# gldi-1 – NLE domain-containing protein, Caenorhabditis elegans

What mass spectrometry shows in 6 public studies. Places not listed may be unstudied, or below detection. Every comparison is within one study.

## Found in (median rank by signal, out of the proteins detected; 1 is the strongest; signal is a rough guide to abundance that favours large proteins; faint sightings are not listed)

- young adult	no. 680 of 1100 (1 study)
- whole animal	no. 1400 of 4700 (2 studies, 1200 to 1700)
- whole organism	no. 2200 of 5100 (3 studies, 1600 to 2800)